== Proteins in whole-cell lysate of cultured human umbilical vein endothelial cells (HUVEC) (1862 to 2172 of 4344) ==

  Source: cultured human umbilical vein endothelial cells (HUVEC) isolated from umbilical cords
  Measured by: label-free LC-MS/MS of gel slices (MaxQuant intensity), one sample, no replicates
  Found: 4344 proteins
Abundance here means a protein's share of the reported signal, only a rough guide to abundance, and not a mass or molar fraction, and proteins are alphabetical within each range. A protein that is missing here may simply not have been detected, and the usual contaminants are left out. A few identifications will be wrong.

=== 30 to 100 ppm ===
ACACA (Acetyl-CoA carboxylase 1); ACIN1 (Apoptotic chromatin condensation inducer in the nucleus); ACOX3 (Peroxisomal acyl-coenzyme A oxidase 3); ADI1 (Acireductone dioxygenase); AFAP1 (Actin filament-associated protein 1); AGO2 (Protein argonaute-2); ALDH16A1 (Aldehyde dehydrogenase family 16 member A1); ANAPC7 (Anaphase-promoting complex subunit 7); ANKFY1 (Rabankyrin-5); AP2S1 (AP-2 complex subunit sigma); AP3M1 (AP-3 complex subunit mu-1); APPL1 (DCC-interacting protein 13-alpha); ARF6 (ADP-ribosylation factor 6); ARIH1 (E3 ubiquitin-protein ligase ARIH1); ATP6V1G1 (V-type proton ATPase subunit G 1); BCAR1 (Breast cancer anti-estrogen resistance protein 1); BCAS2 (Pre-mRNA-splicing factor SPF27); BCR (Breakpoint cluster region protein); BST2 (Bone marrow stromal antigen 2); C4A (Complement C4-A); CCDC124 (Coiled-coil domain-containing protein 124); CCDC93 (Coiled-coil domain-containing protein 93); CDK5RAP3 (CDK5 regulatory subunit-associated protein 3); CERS2 (Ceramide synthase 2); CHMP4B (Charged multivesicular body protein 4b); CIRBP (Cold-inducible RNA-binding protein); CLPB (Mitochondrial disaggregase); CNN1 (Calponin-1); CPD (Carboxypeptidase D); CPT2 (Carnitine O-palmitoyltransferase 2, mitochondrial).
CRAT (Carnitine O-acetyltransferase); CZIB (CXXC motif containing zinc binding protein); DCHS1 (Protocadherin-16); DCTD (Deoxycytidylate deaminase); DDB2 (DNA damage-binding protein 2); DFFA (DNA fragmentation factor subunit alpha); DNAAF5 (Dynein axonemal assembly factor 5); DPP9 (Dipeptidyl peptidase 9); DRG2 (Developmentally-regulated GTP-binding protein 2); DST (Dystonin); DUSP23 (Dual specificity protein phosphatase 23); EFL1 (Elongation factor-like GTPase 1); ELP1 (Elongator complex protein 1); EMC7 (Endoplasmic reticulum membrane protein complex subunit 7); EMG1 (Ribosomal RNA small subunit methyltransferase NEP1); EPN1 (Epsin-1); ERLIN1 (Erlin-1); ETFDH (Electron transfer flavoprotein-ubiquinone oxidoreductase, mitochondrial); EXOC7 (Exocyst complex component 7); FAM107B (Protein FAM107B); FAM3C (Protein FAM3C); FKBP14 (Peptidyl-prolyl cis-trans isomerase FKBP14); FNTA (Protein farnesyltransferase/geranylgeranyltransferase type-1 subunit alpha); GNPNAT1 (Glucosamine 6-phosphate N-acetyltransferase); GPX4 (Phospholipid hydroperoxide glutathione peroxidase GPX4); HDAC2 (Histone deacetylase 2); HEBP2 (Heme-binding protein 2); HOOK3 (Protein Hook homolog 3); IRAK2 (Interleukin-1 receptor-associated kinase-like 2); ITGA3 (Integrin alpha-3).
ITGA6 (Integrin alpha-6); KRT8 (Keratin, type II cytoskeletal 8); LANCL1 (Glutathione S-transferase LANCL1); LYAR (Cell growth-regulating nucleolar protein); MAN2B1 (Lysosomal alpha-mannosidase); MAP1A (Microtubule-associated protein 1A); MAP2K4 (Dual specificity mitogen-activated protein kinase kinase 4); MARCKSL1 (MARCKS-related protein); MFN2 (Mitofusin-2); MICAL1 ([F-actin]-monooxygenase MICAL1); MOB1A/MOB1B (MOB kinase activator 1A); MRPL11 (Large ribosomal subunit protein uL11m); MRPL13 (Large ribosomal subunit protein uL13m); MRPL17 (Large ribosomal subunit protein bL17m); MRPL38 (Large ribosomal subunit protein mL38); MRPL9 (Large ribosomal subunit protein bL9m); MRPS15 (Small ribosomal subunit protein uS15m); MRPS27 (Small ribosomal subunit protein mS27); MRPS30 (Large ribosomal subunit protein mL65); MTCH2 (Mitochondrial carrier homolog 2); MYO1D (Unconventional myosin-Id); NAE1 (NEDD8-activating enzyme E1 regulatory subunit); NDRG3 (Protein NDRG3); NDUFA7 (NADH dehydrogenase [ubiquinone] 1 alpha subcomplex subunit 7); NDUFB11 (NADH dehydrogenase [ubiquinone] 1 beta subcomplex subunit 11, mitochondrial); NDUFB4 (NADH dehydrogenase [ubiquinone] 1 beta subcomplex subunit 4); NEDD8 (Ubiquitin-like protein NEDD8); NHERF2 (Na(+)/H(+) exchange regulatory cofactor NHE-RF2); NMT2 (Glycylpeptide N-tetradecanoyltransferase 2); NRBP1 (Nuclear receptor-binding protein).
NUP133 (Nuclear pore complex protein Nup133); NUP160 (Nuclear pore complex protein Nup160); NUP54 (Nucleoporin p54); OCIAD1 (OCIA domain-containing protein 1); PBDC1 (Protein PBDC1); PEX14 (Peroxisomal membrane protein PEX14); PFDN1 (Prefoldin subunit 1); PGP (Glycerol-3-phosphate phosphatase); PIK3C2A (Phosphatidylinositol 4-phosphate 3-kinase C2 domain-containing subunit alpha); PLCB3 (1-phosphatidylinositol 4,5-bisphosphate phosphodiesterase beta-3); PLXNB2 (Plexin-B2); PMVK (Phosphomevalonate kinase); PNPO (Pyridoxine-5'-phosphate oxidase); PPFIBP1 (Liprin-beta-1); PPP1R8 (Nuclear inhibitor of protein phosphatase 1); PPP2R5E (Serine/threonine-protein phosphatase 2A 56 kDa regulatory subunit epsilon isoform); PPP4C (Serine/threonine-protein phosphatase 4 catalytic subunit); PPP6C (Serine/threonine-protein phosphatase 6 catalytic subunit); PSIP1 (PC4 and SFRS1-interacting protein); PTPRB (Receptor-type tyrosine-protein phosphatase beta); PUM1 (Pumilio homolog 1); RAB1B (Ras-related protein Rab-1B); RAB21 (Ras-related protein Rab-21); RALB (Ras-related protein Ral-B); RPF2 (Ribosome production factor 2 homolog); RRP9 (U3 small nucleolar RNA-interacting protein 2); RTCA (RNA 3'-terminal phosphate cyclase); SACM1L (Phosphatidylinositol-3-phosphatase SAC1); SCO1 (Protein SCO1 homolog, mitochondrial); SEL1L (Protein sel-1 homolog 1).
SEPHS1 (Selenide, water dikinase 1); SH3BGRL (Adapter SH3BGRL); SMARCE1 (SWI/SNF-related matrix-associated actin-dependent regulator of chromatin subfamily E member 1); SNX18 (Sorting nexin-18); STRN3 (Striatin-3); SULT1A1/SULT1A2 (Sulfotransferase 1A1); SYNE1 (Nesprin-1); SYNJ2BP (Synaptojanin-2-binding protein); TBL1XR1 (F-box-like/WD repeat-containing protein TBL1XR1); TFAM (Transcription factor A, mitochondrial); THYN1 (Thymocyte nuclear protein 1); TNS1 (Tensin-1); TPP1 (Tripeptidyl-peptidase 1); TRAPPC3 (Trafficking protein particle complex subunit 3); TRIP11 (Thyroid receptor-interacting protein 11); TSPO (Translocator protein); TTC1 (Tetratricopeptide repeat protein 1); TTC38 (Tetratricopeptide repeat protein 38); UBLCP1 (Ubiquitin-like domain-containing CTD phosphatase 1); UBQLN2 (Ubiquilin-2); UBXN1 (UBX domain-containing protein 1); UCHL5 (Ubiquitin carboxyl-terminal hydrolase isozyme L5); UQCRQ (Cytochrome b-c1 complex subunit 8); USP15 (Ubiquitin carboxyl-terminal hydrolase 15); VAMP7 (Vesicle-associated membrane protein 7); VPS33A (Vacuolar protein sorting-associated protein 33A); WASHC5 (WASH complex subunit 5); XPOT (Exportin-T); ZNF207 (BUB3-interacting and GLEBS motif-containing protein ZNF207); ZNF326 (DBIRD complex subunit ZNF326).

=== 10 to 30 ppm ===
AASDHPPT (L-aminoadipate-semialdehyde dehydrogenase-phosphopantetheinyl transferase); ADPRS (ADP-ribosylhydrolase ARH3); ANKRD17 (Ankyrin repeat domain-containing protein 17); ARFGEF2 (Brefeldin A-inhibited guanine nucleotide-exchange protein 2); ATAD1 (Outer mitochondrial transmembrane helix translocase); ATOX1 (Copper transport protein ATOX1); ATP13A3 (Polyamine-transporting ATPase 13A3); ATP6V1C1 (V-type proton ATPase subunit C 1); ATP6V1D (V-type proton ATPase subunit D); ATRIP (ATR-interacting protein); BCL2L13 (Bcl-2-like protein 13); BTF3L4 (Transcription factor BTF3 homolog 4); C4BPB (C4b-binding protein beta chain); CAMK2D (Calcium/calmodulin-dependent protein kinase type II subunit delta); CDH2 (Cadherin-2); CEBPZ (CCAAT/enhancer-binding protein zeta); CHERP (Calcium homeostasis endoplasmic reticulum protein); CHP1 (Calcineurin B homologous protein 1); CMAS (N-acylneuraminate cytidylyltransferase); CNRIP1 (CB1 cannabinoid receptor-interacting protein 1); COA3 (Cytochrome c oxidase assembly factor 3 homolog, mitochondrial); COG4 (Conserved oligomeric Golgi complex subunit 4); COG5 (Conserved oligomeric Golgi complex subunit 5); CPNE1 (Copine-1); CRELD2 (Protein disulfide isomerase CRELD2); CYP51A1 (Lanosterol 14-alpha demethylase); DAPK3 (Death-associated protein kinase 3).
DCPS (m7GpppX diphosphatase); DDX20 (Probable ATP-dependent RNA helicase DDX20); DEFA3/DEFA1 (Neutrophil defensin 3); DPM1 (Dolichol-phosphate mannosyltransferase subunit 1); EBNA1BP2 (Probable rRNA-processing protein EBP2); EIF1/EIF1B (Eukaryotic translation initiation factor 1); EIF2B5 (Translation initiation factor eIF2B subunit epsilon); ELP2 (Elongator complex protein 2); ERG (Transcriptional regulator ERG); ETHE1 (Persulfide dioxygenase ETHE1, mitochondrial); EVI5 (Ecotropic viral integration site 5 protein homolog); EXOC1 (Exocyst complex component 1); EXOC4 (Exocyst complex component 4); F12 (Coagulation factor XII); FAU (Ubiquitin-like FUBI-ribosomal protein eS30 fusion protein); FKBP2 (Peptidyl-prolyl cis-trans isomerase FKBP2); GALNT7 (N-acetylgalactosaminyltransferase 7); GAPVD1 (GTPase-activating protein and VPS9 domain-containing protein 1); GMDS (GDP-mannose 4,6 dehydratase); GNS (N-acetylglucosamine-6-sulfatase); GRWD1 (Glutamate-rich WD repeat-containing protein 1); H1-10 (Histone H1.10); HACD3 (Very-long-chain (3R)-3-hydroxyacyl-CoA dehydratase 3); HAT1 (Histone acetyltransferase type B catalytic subunit); HDGFL2 (Hepatoma-derived growth factor-related protein 2); HERC4 (Probable E3 ubiquitin-protein ligase HERC4); HLA-B (HLA class I histocompatibility antigen, B alpha chain).
HPCAL1 (Hippocalcin-like protein 1); HSPB8 (Heat shock protein beta-8); IGBP1 (Immunoglobulin-binding protein 1); ILVBL (2-hydroxyacyl-CoA lyase 2); INA/NEFM/NEFL (Alpha-internexin); IRGQ (Immunity-related GTPase family Q protein); ITPA (Inosine triphosphate pyrophosphatase); KIF13B (Kinesin-like protein KIF13B); KIF2A (Kinesin-like protein KIF2A); KLC2 (Kinesin light chain 2); KYAT3 (Kynurenine--oxoglutarate transaminase 3); LACTB (Serine beta-lactamase-like protein LACTB, mitochondrial); LAMTOR1 (Ragulator complex protein LAMTOR1); LBR (Delta(14)-sterol reductase LBR); LEMD2 (LEM domain-containing protein 2); LIN7C/LIN7A (Protein lin-7 homolog C); LTN1 (E3 ubiquitin-protein ligase listerin); MAD2L1 (Mitotic spindle assembly checkpoint protein MAD2A); MAP7D3 (MAP7 domain-containing protein 3); MARK2 (Serine/threonine-protein kinase MARK2); MGAT2 (Alpha-1,6-mannosyl-glycoprotein 2-beta-N-acetylglucosaminyltransferase); MIX23 (Protein MIX23); MMS19 (MMS19 nucleotide excision repair protein homolog); MRPL39 (Large ribosomal subunit protein mL39); MRPL4 (Large ribosomal subunit protein uL4m); MRPL44 (Large ribosomal subunit protein mL44); MRPS11 (Small ribosomal subunit protein uS11m).
MRPS31 (Small ribosomal subunit protein mS31); MRPS7 (Small ribosomal subunit protein uS7m); MSH2 (DNA mismatch repair protein Msh2); MVD (Diphosphomevalonate decarboxylase); NAV1 (Neuron navigator 1); NCSTN (Nicastrin); NDUFA12 (NADH dehydrogenase [ubiquinone] 1 alpha subcomplex subunit 12); NDUFAF2 (NADH dehydrogenase [ubiquinone] 1 alpha subcomplex assembly factor 2); NDUFB3 (NADH dehydrogenase [ubiquinone] 1 beta subcomplex subunit 3); NDUFC2/NDUFC2-KCTD14 (NADH dehydrogenase [ubiquinone] 1 subunit C2); NDUFS4 (NADH dehydrogenase [ubiquinone] iron-sulfur protein 4, mitochondrial); NEMF (Ribosome quality control complex subunit NEMF); NEU1 (Sialidase-1); NOLC1 (Nucleolar and coiled-body phosphoprotein 1); NTPCR (Cancer-related nucleoside-triphosphatase); OGT (UDP-N-acetylglucosamine--peptide N-acetylglucosaminyltransferase 110 kDa subunit); P3H3 (Prolyl 3-hydroxylase 3); PABPN1/BCL2L2 (Polyadenylate-binding protein 2); PDS5A (Sister chromatid cohesion protein PDS5 homolog A); PGM1 (Phosphoglucomutase-1); PIGT (GPI-anchor transamidase component PIGT); PITHD1 (PITH domain-containing protein 1); PKN2 (Serine/threonine-protein kinase N2); PLCL1 (Inactive phospholipase C-like protein 1); PNN (Pinin); POLDIP2 (Polymerase delta-interacting protein 2); POLDIP3 (Polymerase delta-interacting protein 3).
POLR2A (DNA-directed RNA polymerase II subunit RPB1); PPME1 (Protein phosphatase methylesterase 1); PPP2R5D (Serine/threonine-protein phosphatase 2A 56 kDa regulatory subunit delta isoform); PPP4R1 (Serine/threonine-protein phosphatase 4 regulatory subunit 1); PTPN23 (Tyrosine-protein phosphatase non-receptor type 23); PTTG1IP (Pituitary tumor-transforming gene 1 protein-interacting protein); PWP1 (Periodic tryptophan protein 1 homolog); RAB3B (Ras-related protein Rab-3B); RAB5B (Ras-related protein Rab-5B); RAB8B (Ras-related protein Rab-8B); RABGGTB (Geranylgeranyl transferase type-2 subunit beta); RAP1A (Ras-related protein Rap-1A); RFTN1 (Raftlin); RPA2 (Replication protein A 32 kDa subunit); RRAGC/RRAGD (Ras-related GTP-binding protein C); SAR1B (Small COPII coat GTPase SAR1B); SART3 (Spliceosome associated factor 3, U4/U6 recycling protein); SCRN1 (Secernin-1); SERPINA6 (Corticosteroid-binding globulin); SF3A2 (Splicing factor 3A subunit 2); SH3PXD2B (SH3 and PX domain-containing protein 2B); SHC1 (SHC-transforming protein 1); SLC25A12 (Electrogenic aspartate/glutamate antiporter SLC25A12, mitochondrial); SLFN5 (Schlafen family member 5); SRRM1 (Serine/arginine repetitive matrix protein 1); SRSF10 (Serine/arginine-rich splicing factor 10); STK4 (Serine/threonine-protein kinase 4).
STRN4 (Striatin-4); STX5 (Syntaxin-5); STXBP1 (Syntaxin-binding protein 1); SULF1 (Extracellular sulfatase Sulf-1); TBCE (Tubulin-specific chaperone E); TECR (Very-long-chain enoyl-CoA reductase); THOC3 (THO complex subunit 3); TMED1 (Transmembrane emp24 domain-containing protein 1); TMTC3 (Protein O-mannosyl-transferase TMTC3); TOMM20 (Mitochondrial import receptor subunit TOM20 homolog); TRAPPC5 (Trafficking protein particle complex subunit 5); TSNAX (Translin-associated protein X); UBA5 (Ubiquitin-like modifier-activating enzyme 5); UBXN4 (UBX domain-containing protein 4); UFM1 (Ubiquitin-fold modifier 1); USP10 (Ubiquitin carboxyl-terminal hydrolase 10); UTP14A (U3 small nucleolar RNA-associated protein 14 homolog A); UTP20 (Small subunit processome component 20 homolog); VAMP3 (Vesicle-associated membrane protein 3); VPS16 (Vacuolar protein sorting-associated protein 16 homolog); VPS4A (Vacuolar protein sorting-associated protein 4A); WDR44 (WD repeat-containing protein 44); XXYLT1 (Xyloside xylosyltransferase 1); YIF1B (Protein YIF1B); YLPM1 (YLP motif-containing protein 1); YTHDF3 (YTH domain-containing family protein 3).